**clec-17 (C-type LECtin) in Caenorhabditis elegans**

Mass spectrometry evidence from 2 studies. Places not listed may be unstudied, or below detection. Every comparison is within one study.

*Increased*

UV-B (60 mJ/cm2, 6 h) vs mock treatment [whole L1 larvae of Caenorhabditis elegans (wild type N2)]: 2.5× (n=5)
UV-B (60 mJ/cm2, 6 h) vs mock treatment [whole L1 larvae of Caenorhabditis elegans lin-52(n771) mutants]: 2.1× (n=5)
day 5 vs day 1 of adulthood, wild type [whole adult C. elegans worms]: 4.3× (n=4)